Francisella tularensis rplM Large ribosomal subunit protein uL13

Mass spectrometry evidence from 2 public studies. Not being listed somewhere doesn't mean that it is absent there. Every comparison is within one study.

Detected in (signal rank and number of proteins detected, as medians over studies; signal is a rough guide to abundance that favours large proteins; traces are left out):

cultured cells: rank 130 of 1300 (1 study)

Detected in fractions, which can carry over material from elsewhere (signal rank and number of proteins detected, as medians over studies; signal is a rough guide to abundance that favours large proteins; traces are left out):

cultured cells, membranes: rank 38 of 1100 (1 study)

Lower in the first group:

lpxD1 null mutant vs wild type, both at 18 °C [membrane-enriched fraction of Francisella tularensis subsp. novicida U112 cultures]: 1.6-fold (n=3)
lpxD1 null mutant vs wild type, both at 21 °C [membrane-enriched fraction of Francisella tularensis subsp. novicida U112 cultures]: 2-fold (n=3)
lpxD1 null mutant vs wild type, both at 25 °C [membrane-enriched fraction of Francisella tularensis subsp. novicida U112 cultures]: 2.2-fold (n=3)